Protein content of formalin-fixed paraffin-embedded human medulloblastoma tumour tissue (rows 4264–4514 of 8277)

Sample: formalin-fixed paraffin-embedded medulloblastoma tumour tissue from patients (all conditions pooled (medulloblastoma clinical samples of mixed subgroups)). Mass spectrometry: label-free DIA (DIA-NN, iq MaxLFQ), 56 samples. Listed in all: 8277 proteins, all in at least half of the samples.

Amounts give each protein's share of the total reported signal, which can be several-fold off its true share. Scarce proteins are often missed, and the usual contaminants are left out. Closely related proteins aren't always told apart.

| Gene name | Accession | Name | Share (ppm) | Seen in |
| --- | --- | --- | --- | --- |
| C4BPB | P20851 | C4b-binding protein beta chain | 27 | 48/56 |
| ATF7IP | Q6VMQ6 | Activating transcription factor 7-interacting protein 1 | 27 | 56/56 |
| ITGB5 | P18084 | Integrin beta-5 | 27 | 53/56 |
| MT-ND4 | P03905 | NADH-ubiquinone oxidoreductase chain 4 | 27 | 55/56 |
| PIK3R1 | P27986 | Phosphatidylinositol 3-kinase regulatory subunit alpha | 27 | 56/56 |
| ZBTB10 | Q96DT7 | Zinc finger and BTB domain-containing protein 10 | 27 | 53/56 |
| PIKFYVE | Q9Y2I7 | 1-phosphatidylinositol 3-phosphate 5-kinase | 27 | 55/56 |
| CLCN3 | P51790 | H(+)/Cl(-) exchange transporter 3 | 27 | 56/56 |
| ZNF428 | Q96B54 | Zinc finger protein 428 | 27 | 38/56 |
| NSUN5 | Q96P11 | 28S rRNA (cytosine-C(5))-methyltransferase | 27 | 56/56 |
| OGFOD1 | Q8N543 | Prolyl 3-hydroxylase OGFOD1 | 27 | 51/56 |
| IGKV2D-24/IGKV2-24 | A0A075B6R9 | Probable non-functional immunoglobulin kappa variable 2D-24 | 27 | 40/56 |
| PPP1R14C | Q8TAE6 | Protein phosphatase 1 regulatory subunit 14C | 27 | 45/56 |
| NDUFB1 | O75438 | NADH dehydrogenase [ubiquinone] 1 beta subcomplex subunit 1 | 27 | 56/56 |
| NUDT11 | Q96G61 | Diphosphoinositol polyphosphate phosphohydrolase 3-beta | 27 | 51/56 |
| MIEF1 | Q9NQG6 | Mitochondrial dynamics protein MIEF1 | 27 | 56/56 |
| HCLS1 | P14317 | Hematopoietic lineage cell-specific protein | 27 | 55/56 |
| MON1B | Q7L1V2 | Vacuolar fusion protein MON1 homolog B | 27 | 54/56 |
| ME1 | P48163 | NADP-dependent malic enzyme | 27 | 55/56 |
| NCOA1 | Q15788 | Nuclear receptor coactivator 1 | 27 | 55/56 |
| PTPN2 | P17706 | Tyrosine-protein phosphatase non-receptor type 2 | 27 | 56/56 |
| MRPS31 | Q92665 | Small ribosomal subunit protein mS31 | 27 | 56/56 |
| ZNF787 | Q6DD87 | Zinc finger protein 787 | 27 | 55/56 |
| MGLL | Q99685 | Monoglyceride lipase | 27 | 56/56 |
| FNTB | P49356 | Protein farnesyltransferase subunit beta | 27 | 56/56 |
| DOP1B | Q9Y3R5 | Protein DOP1B | 27 | 54/56 |
| KDM5A | P29375 | Lysine-specific demethylase 5A | 27 | 55/56 |
| BRAF | P15056 | Serine/threonine-protein kinase B-raf | 27 | 51/56 |
| NHERF2 | Q15599 | Na(+)/H(+) exchange regulatory cofactor NHE-RF2 | 27 | 56/56 |
| ZKSCAN1 | P17029 | Zinc finger protein with KRAB and SCAN domains 1 | 27 | 55/56 |
| PAXBP1 | Q9Y5B6 | PAX3- and PAX7-binding protein 1 | 27 | 54/56 |
| POLA1 | P09884 | DNA polymerase alpha catalytic subunit | 27 | 54/56 |
| TOX4 | O94842 | TOX high mobility group box family member 4 | 27 | 55/56 |
| NR2F2 | P24468 | COUP transcription factor 2 | 27 | 53/56 |
| MACO1 | Q8N5G2 | Macoilin | 27 | 56/56 |
| OSBPL2 | Q9H1P3 | Oxysterol-binding protein-related protein 2 | 27 | 56/56 |
| MTX3 | Q5HYI7 | Metaxin-3 | 27 | 56/56 |
| SIN3B | O75182 | Paired amphipathic helix protein Sin3b | 27 | 55/56 |
| ZNF800 | Q2TB10 | Zinc finger protein 800 | 27 | 54/56 |
| PGM5 | Q15124 | Phosphoglucomutase-like protein 5 | 27 | 51/56 |
| TRUB1 | Q8WWH5 | Pseudouridylate synthase TRUB1 | 27 | 55/56 |
| MPHOSPH8 | Q99549 | M-phase phosphoprotein 8 | 27 | 55/56 |
| RBM7 | Q9Y580 | RNA-binding protein 7 | 27 | 56/56 |
| TIMM8B | Q9Y5J9 | Mitochondrial import inner membrane translocase subunit Tim8 B | 27 | 53/56 |
| ZBTB20 | Q9HC78 | Zinc finger and BTB domain-containing protein 20 | 27 | 54/56 |
| CWC27 | Q6UX04 | Spliceosome-associated protein CWC27 homolog | 27 | 41/56 |
| RBPJ | Q06330 | Recombining binding protein suppressor of hairless | 27 | 53/56 |
| PATL1 | Q86TB9 | Protein PAT1 homolog 1 | 27 | 55/56 |
| SCO1 | O75880 | Protein SCO1 homolog, mitochondrial | 27 | 56/56 |
| CCDC174 | Q6PII3 | Coiled-coil domain-containing protein 174 | 27 | 56/56 |
| HEXIM1 | O94992 | Protein HEXIM1 | 27 | 55/56 |
| PKP4 | Q99569 | Plakophilin-4 | 27 | 56/56 |
| TES | Q9UGI8 | Testin | 27 | 53/56 |
| HEATR3 | Q7Z4Q2 | HEAT repeat-containing protein 3 | 27 | 55/56 |
| TBCK | Q8TEA7 | TBC domain-containing protein kinase-like protein | 27 | 55/56 |
| CBLL1 | Q75N03 | E3 ubiquitin-protein ligase Hakai | 27 | 56/56 |
| POP4 | O95707 | Ribonuclease P protein subunit p29 | 27 | 56/56 |
| HNMT | P50135 | Histamine N-methyltransferase | 27 | 53/56 |
| MCTS2/MCTS1 | A0A3B3IRV3 | Malignant T-cell-amplified sequence 2 | 27 | 37/56 |
| PFDN4 | Q9NQP4 | Prefoldin subunit 4 | 27 | 50/56 |
| NUMB | P49757 | Protein numb homolog | 27 | 56/56 |
| TRIP10 | Q15642 | Cdc42-interacting protein 4 | 27 | 53/56 |
| TBL2 | Q9Y4P3 | Transducin beta-like protein 2 | 27 | 56/56 |
| MAZ | P56270 | Myc-associated zinc finger protein | 27 | 55/56 |
| UBTD2 | Q8WUN7 | Ubiquitin domain-containing protein 2 | 27 | 53/56 |
| ANKIB1 | Q9P2G1 | Ankyrin repeat and IBR domain-containing protein 1 | 27 | 54/56 |
| PKN2 | Q16513 | Serine/threonine-protein kinase N2 | 27 | 55/56 |
| METTL1 | Q9UBP6 | tRNA (guanine-N(7)-)-methyltransferase | 27 | 53/56 |
| GALM | Q96C23 | Galactose mutarotase | 27 | 44/56 |
| CCDC93 | Q567U6 | Coiled-coil domain-containing protein 93 | 27 | 56/56 |
| RAI1 | Q7Z5J4 | Retinoic acid-induced protein 1 | 27 | 56/56 |
| MED20 | Q9H944 | Mediator of RNA polymerase II transcription subunit 20 | 27 | 56/56 |
| CIZ1 | Q9ULV3 | Cip1-interacting zinc finger protein | 27 | 56/56 |
| LEMD3 | Q9Y2U8 | Inner nuclear membrane protein Man1 | 27 | 56/56 |
| XXYLT1 | Q8NBI6 | Xyloside xylosyltransferase 1 | 27 | 56/56 |
| VPS50 | Q96JG6 | Syndetin | 27 | 56/56 |
| IPO8 | O15397 | Importin-8 | 27 | 55/56 |
| ORC3 | Q9UBD5 | Origin recognition complex subunit 3 | 27 | 55/56 |
| SERPINE2 | P07093 | Glia-derived nexin | 27 | 52/56 |
| PLCH2 | O75038 | 1-phosphatidylinositol 4,5-bisphosphate phosphodiesterase eta-2 | 27 | 43/56 |
| CLVS2 | Q5SYC1 | Clavesin-2 | 27 | 45/56 |
| SMC6 | Q96SB8 | Structural maintenance of chromosomes protein 6 | 27 | 56/56 |
| ATL2 | Q8NHH9 | Atlastin-2 | 27 | 54/56 |
| TRIQK | Q629K1 | Triple QxxK/R motif-containing protein | 27 | 51/56 |
| HSBP1 | O75506 | Heat shock factor-binding protein 1 | 27 | 40/56 |
| NEDD1 | Q8NHV4 | Protein NEDD1 | 27 | 55/56 |
| PCBP3 | P57721 | Poly(rC)-binding protein 3 | 27 | 46/56 |
| FKBP15 | Q5T1M5 | FK506-binding protein 15 | 27 | 56/56 |
| MSRB2 | Q9Y3D2 | Methionine-R-sulfoxide reductase B2, mitochondrial | 27 | 56/56 |
| TMT1A | Q9H8H3 | Thiol S-methyltransferase TMT1A | 27 | 55/56 |
| COLEC12 | Q5KU26 | Collectin-12 | 27 | 50/56 |
| ARK2N | Q96B23 | Protein ARK2N | 27 | 39/56 |
| C1QTNF4 | Q9BXJ3 | Complement C1q tumor necrosis factor-related protein 4 | 27 | 40/56 |
| METAP1 | P53582 | Methionine aminopeptidase 1 | 27 | 55/56 |
| MEGF8 | Q7Z7M0 | Multiple epidermal growth factor-like domains protein 8 | 27 | 55/56 |
| DENND4C | Q5VZ89 | DENN domain-containing protein 4C | 26 | 56/56 |
| MBOAT2 | Q6ZWT7 | Membrane-bound glycerophospholipid O-acyltransferase 2 | 26 | 55/56 |
| FRY | Q5TBA9 | Protein furry homolog | 26 | 50/56 |
| MRPS11 | P82912 | Small ribosomal subunit protein uS11m | 26 | 55/56 |
| ARHGAP23 | Q9P227 | Rho GTPase-activating protein 23 | 26 | 55/56 |
| WDR11 | Q9BZH6 | WD repeat-containing protein 11 | 26 | 56/56 |
| BCAT2 | O15382 | Branched-chain-amino-acid aminotransferase, mitochondrial | 26 | 55/56 |
| C7 | P10643 | Complement component C7 | 26 | 56/56 |
| DYSF | O75923 | Dysferlin | 26 | 55/56 |
| F9 | P00740 | Coagulation factor IX | 26 | 54/56 |
| PIP5K1A | Q99755 | Phosphatidylinositol 4-phosphate 5-kinase type-1 alpha | 26 | 38/56 |
| TMCO1 | Q9UM00 | Calcium load-activated calcium channel | 26 | 40/56 |
| YTHDF3 | Q7Z739 | YTH domain-containing family protein 3 | 26 | 56/56 |
| MED6 | O75586 | Mediator of RNA polymerase II transcription subunit 6 | 26 | 55/56 |
| RUNDC3B | Q96NL0 | RUN domain-containing protein 3B | 26 | 44/56 |
| HS2ST1 | Q7LGA3 | Heparan sulfate 2-O-sulfotransferase 1 | 26 | 42/56 |
| AZU1 | P20160 | Azurocidin | 26 | 36/56 |
| SYN2 | Q92777 | Synapsin-2 | 26 | 47/56 |
| SSBP3 | Q9BWW4 | Single-stranded DNA-binding protein 3 | 26 | 55/56 |
| KAT7 | O95251 | Histone acetyltransferase KAT7 | 26 | 56/56 |
| YME1L1 | Q96TA2 | ATP-dependent zinc metalloprotease YME1L1 | 26 | 55/56 |
| ZW10 | O43264 | Centromere/kinetochore protein zw10 homolog | 26 | 56/56 |
| TBRG4 | Q969Z0 | FAST kinase domain-containing protein 4 | 26 | 56/56 |
| RPAP3 | Q9H6T3 | RNA polymerase II-associated protein 3 | 26 | 55/56 |
| P3H1 | Q32P28 | Prolyl 3-hydroxylase 1 | 26 | 53/56 |
| CAST | P20810 | Calpastatin | 26 | 56/56 |
| GPC6 | Q9Y625 | Glypican-6 | 26 | 47/56 |
| NECAP2 | Q9NVZ3 | Adaptin ear-binding coat-associated protein 2 | 26 | 54/56 |
| HTRA1 | Q92743 | Serine protease HTRA1 | 26 | 56/56 |
| FUCA1 | P04066 | Tissue alpha-L-fucosidase | 26 | 55/56 |
| NUDT9 | Q9BW91 | ADP-ribose pyrophosphatase, mitochondrial | 26 | 56/56 |
| ISCA2 | Q86U28 | Iron-sulfur cluster assembly 2 homolog, mitochondrial | 26 | 49/56 |
| ECM1 | Q16610 | Extracellular matrix protein 1 | 26 | 54/56 |
| DIPK2A | Q8NDZ4 | Divergent protein kinase domain 2A | 26 | 54/56 |
| NRBP1 | Q9UHY1 | Nuclear receptor-binding protein | 26 | 56/56 |
| CWC22 | Q9HCG8 | Pre-mRNA-splicing factor CWC22 homolog | 26 | 56/56 |
| NNMT | P40261 | Nicotinamide N-methyltransferase | 26 | 44/56 |
| CDH5 | P33151 | Cadherin-5 | 26 | 56/56 |
| CCDC90B | Q9GZT6 | Coiled-coil domain-containing protein 90B, mitochondrial | 26 | 55/56 |
| ZFTRAF1 | P0DTL6 | Zinc finger TRAF-type-containing protein 1 | 26 | 56/56 |
| EHBP1 | Q8NDI1 | EH domain-binding protein 1 | 26 | 55/56 |
| ALDH1L1 | O75891 | Cytosolic 10-formyltetrahydrofolate dehydrogenase | 26 | 48/56 |
| CCDC106 | Q9BWC9 | Coiled-coil domain-containing protein 106 | 26 | 52/56 |
| SYP | P08247 | Synaptophysin | 26 | 51/56 |
| ZNF143 | P52747 | Zinc finger protein 143 | 26 | 53/56 |
| VPS37C | A5D8V6 | Vacuolar protein sorting-associated protein 37C | 26 | 51/56 |
| HYI | Q5T013 | Putative hydroxypyruvate isomerase | 26 | 50/56 |
| TARS3 | A2RTX5 | Threonine--tRNA ligase 2, cytoplasmic | 26 | 56/56 |
| CAAP1 | Q9H8G2 | Caspase activity and apoptosis inhibitor 1 | 26 | 55/56 |
| LPCAT3 | Q6P1A2 | Lysophospholipid acyltransferase 5 | 26 | 40/56 |
| NUDT1 | P36639 | Oxidized purine nucleoside triphosphate hydrolase | 26 | 41/56 |
| APBA2 | Q99767 | Amyloid-beta A4 precursor protein-binding family A member 2 | 26 | 54/56 |
| WDR46 | O15213 | WD repeat-containing protein 46 | 26 | 56/56 |
| NOC2L | Q9Y3T9 | Nucleolar complex protein 2 homolog | 26 | 56/56 |
| TAF7 | Q15545 | Transcription initiation factor TFIID subunit 7 | 26 | 55/56 |
| YTHDF1 | Q9BYJ9 | YTH domain-containing family protein 1 | 26 | 56/56 |
| TLK2 | Q86UE8 | Serine/threonine-protein kinase tousled-like 2 | 26 | 54/56 |
| WFS1 | O76024 | Wolframin | 26 | 55/56 |
| PLCB4 | Q15147 | 1-phosphatidylinositol 4,5-bisphosphate phosphodiesterase beta-4 | 26 | 54/56 |
| CAVIN3 | Q969G5 | Caveolae-associated protein 3 | 26 | 45/56 |
| TRIM25 | Q14258 | E3 ubiquitin/ISG15 ligase TRIM25 | 26 | 56/56 |
| ZIC2 | O95409 | Zinc finger protein ZIC 2 | 26 | 38/56 |
| NACAD | O15069 | NAC-alpha domain-containing protein 1 | 26 | 55/56 |
| GLDC | P23378 | Glycine dehydrogenase (decarboxylating), mitochondrial | 26 | 45/56 |
| PHKA2 | P46019 | Phosphorylase b kinase regulatory subunit alpha, liver isoform | 26 | 55/56 |
| PAK1IP1 | Q9NWT1 | p21-activated protein kinase-interacting protein 1 | 26 | 54/56 |
| DHRS1 | Q96LJ7 | Dehydrogenase/reductase SDR family member 1 | 26 | 51/56 |
| CIT | O14578 | Citron Rho-interacting kinase | 26 | 55/56 |
| MED25 | Q71SY5 | Mediator of RNA polymerase II transcription subunit 25 | 26 | 41/56 |
| LRFN3 | Q9BTN0 | Leucine-rich repeat and fibronectin type-III domain-containing protein 3 | 26 | 51/56 |
| TRAPPC10 | P48553 | Trafficking protein particle complex subunit 10 | 26 | 56/56 |
| NUDT2 | P50583 | Bis(5'-nucleosyl)-tetraphosphatase [asymmetrical] | 26 | 56/56 |
| RBM45 | Q8IUH3 | RNA-binding protein 45 | 26 | 54/56 |
| SEC14L2 | O76054 | SEC14-like protein 2 | 26 | 51/56 |
| RALB | P11234 | Ras-related protein Ral-B | 26 | 56/56 |
| ADPGK | Q9BRR6 | ADP-dependent glucokinase | 26 | 54/56 |
| RRAS2 | P62070 | Ras-related protein R-Ras2 | 26 | 56/56 |
| WAPL | Q7Z5K2 | Wings apart-like protein homolog | 25 | 56/56 |
| DPYD | Q12882 | Dihydropyrimidine dehydrogenase [NADP(+)] | 25 | 53/56 |
| OARD1 | Q9Y530 | ADP-ribose glycohydrolase OARD1 | 25 | 55/56 |
| MINDY1 | Q8N5J2 | Ubiquitin carboxyl-terminal hydrolase MINDY-1 | 25 | 56/56 |
| PHF8 | Q9UPP1 | Histone lysine demethylase PHF8 | 25 | 55/56 |
| GGT3P/GGT1/GGT2P | A6NGU5 | Putative glutathione hydrolase 3 proenzyme | 25 | 52/56 |
| PAM16 | Q9Y3D7 | Mitochondrial import inner membrane translocase subunit TIM16 | 25 | 55/56 |
| ACTR3B | Q9P1U1 | Actin-related protein 3B | 25 | 55/56 |
| DDX20 | Q9UHI6 | Probable ATP-dependent RNA helicase DDX20 | 25 | 56/56 |
| TRIR | Q9BQ61 | Telomerase RNA component interacting RNase | 25 | 55/56 |
| UBE2L6 | O14933 | Ubiquitin/ISG15-conjugating enzyme E2 L6 | 25 | 52/56 |
| USF2 | Q15853 | Upstream stimulatory factor 2 | 25 | 36/56 |
| TXNDC9 | O14530 | Thioredoxin domain-containing protein 9 | 25 | 54/56 |
| EPDR1 | Q9UM22 | Mammalian ependymin-related protein 1 | 25 | 52/56 |
| VSNL1 | P62760 | Visinin-like protein 1 | 25 | 43/56 |
| FHL2 | Q14192 | Four and a half LIM domains protein 2 | 25 | 50/56 |
| UFSP2 | Q9NUQ7 | Ufm1-specific protease 2 | 25 | 56/56 |
| CBS | P35520 | Cystathionine beta-synthase | 25 | 50/56 |
| PGAP4 | Q9BRR3 | GPI-N-acetylgalactosamine transferase PGAP4 | 25 | 53/56 |
| ATG16L1 | Q676U5 | Autophagy-related protein 16-1 | 25 | 55/56 |
| GDPGP1 | Q6ZNW5 | GDP-D-glucose phosphorylase 1 | 25 | 53/56 |
| PTPRG | P23470 | Receptor-type tyrosine-protein phosphatase gamma | 25 | 55/56 |
| ZNF8 | P17098 | Zinc finger protein 8 | 25 | 56/56 |
| FRZB | Q92765 | Secreted frizzled-related protein 3 | 25 | 50/56 |
| ARHGEF9 | O43307 | Rho guanine nucleotide exchange factor 9 | 25 | 52/56 |
| RCOR1 | Q9UKL0 | REST corepressor 1 | 25 | 52/56 |
| RIF1 | Q5UIP0 | Telomere-associated protein RIF1 | 25 | 56/56 |
| LARP4B | Q92615 | La-related protein 4B | 25 | 56/56 |
| CPB2 | Q96IY4 | Carboxypeptidase B2 | 25 | 53/56 |
| SCAMP1 | O15126 | Secretory carrier-associated membrane protein 1 | 25 | 56/56 |
| LPGAT1 | Q92604 | Acyl-CoA:lysophosphatidylglycerol acyltransferase 1 | 25 | 56/56 |
| MRPS14 | O60783 | Small ribosomal subunit protein uS14m | 25 | 56/56 |
| NR2F1 | P10589 | COUP transcription factor 1 | 25 | 51/56 |
| SLC1A3 | P43003 | Excitatory amino acid transporter 1 | 25 | 56/56 |
| PHF12 | Q96QT6 | PHD finger protein 12 | 25 | 53/56 |
| CTIF | O43310 | CBP80/20-dependent translation initiation factor | 25 | 55/56 |
| NEU1 | Q99519 | Sialidase-1 | 25 | 55/56 |
| ALG1 | Q9BT22 | Chitobiosyldiphosphodolichol beta-mannosyltransferase | 25 | 56/56 |
| WDR75 | Q8IWA0 | WD repeat-containing protein 75 | 25 | 55/56 |
| AKAP1 | Q92667 | A-kinase anchor protein 1, mitochondrial | 25 | 55/56 |
| GOLM1 | Q8NBJ4 | Golgi membrane protein 1 | 25 | 56/56 |
| PDLIM2 | Q96JY6 | PDZ and LIM domain protein 2 | 25 | 56/56 |
| CPNE6 | O95741 | Copine-6 | 25 | 42/56 |
| GNB3 | P16520 | Guanine nucleotide-binding protein G(I)/G(S)/G(T) subunit beta-3 | 25 | 43/56 |
| CTU2 | Q2VPK5 | Cytoplasmic tRNA 2-thiolation protein 2 | 25 | 53/56 |
| PHC1 | P78364 | Polyhomeotic-like protein 1 | 25 | 56/56 |
| HIF1AN | Q9NWT6 | Hypoxia-inducible factor 1-alpha inhibitor | 25 | 54/56 |
| PRIM1 | P49642 | DNA primase small subunit | 25 | 54/56 |
| CDC42EP1 | Q00587 | Cdc42 effector protein 1 | 25 | 54/56 |
| PRDM8 | Q9NQV8 | PR domain zinc finger protein 8 | 25 | 51/56 |
| COA7 | Q96BR5 | Cytochrome c oxidase assembly factor 7 | 25 | 53/56 |
| RNPC3 | Q96LT9 | RNA-binding region-containing protein 3 | 25 | 54/56 |
| CBFA2T2 | O43439 | Protein CBFA2T2 | 25 | 52/56 |
| ITPK1 | Q13572 | Inositol-tetrakisphosphate 1-kinase | 25 | 56/56 |
| VPS41 | P49754 | Vacuolar protein sorting-associated protein 41 homolog | 25 | 55/56 |
| GBP1 | P32455 | Guanylate-binding protein 1 | 25 | 56/56 |
| PMS2 | P54278 | Mismatch repair endonuclease PMS2 | 25 | 55/56 |
| FBXO30 | Q8TB52 | F-box only protein 30 | 25 | 48/56 |
| ACTN2 | P35609 | Alpha-actinin-2 | 25 | 37/56 |
| KPNA4 | O00629 | Importin subunit alpha-3 | 25 | 56/56 |
| PHKB | Q93100 | Phosphorylase b kinase regulatory subunit beta | 25 | 56/56 |
| UTP4 | Q969X6 | U3 small nucleolar RNA-associated protein 4 homolog | 25 | 56/56 |
| MMRN2 | Q9H8L6 | Multimerin-2 | 25 | 54/56 |
| EPS15 | P42566 | Epidermal growth factor receptor substrate 15 | 25 | 55/56 |
| CHML | P26374 | Rab proteins geranylgeranyltransferase component A 2 | 25 | 49/56 |
| UBAC2 | Q8NBM4 | Ubiquitin-associated domain-containing protein 2 | 25 | 54/56 |
| C8G | P07360 | Complement component C8 gamma chain | 25 | 55/56 |
| LATS1 | O95835 | Serine/threonine-protein kinase LATS1 | 25 | 54/56 |
| PALM2AKAP2 | Q9Y2D5 | PALM2-AKAP2 fusion protein | 25 | 48/56 |
| XYLB | O75191 | Xylulose kinase | 25 | 54/56 |
| KHDC4 | Q7Z7F0 | KH homology domain-containing protein 4 | 25 | 56/56 |
| ZNF687 | Q8N1G0 | Zinc finger protein 687 | 25 | 56/56 |
| PLCB1 | Q9NQ66 | 1-phosphatidylinositol 4,5-bisphosphate phosphodiesterase beta-1 | 25 | 53/56 |
| MFF | Q9GZY8 | Mitochondrial fission factor | 25 | 56/56 |
| THOC6 | Q86W42 | THO complex subunit 6 | 25 | 56/56 |
| PECAM1 | P16284 | Platelet endothelial cell adhesion molecule | 25 | 56/56 |
| HSD17B8 | Q92506 | (3R)-3-hydroxyacyl-CoA dehydrogenase | 25 | 56/56 |
| APOL1 | O14791 | Apolipoprotein L1 | 25 | 54/56 |
| MPZL1 | O95297 | Myelin protein zero-like protein 1 | 25 | 56/56 |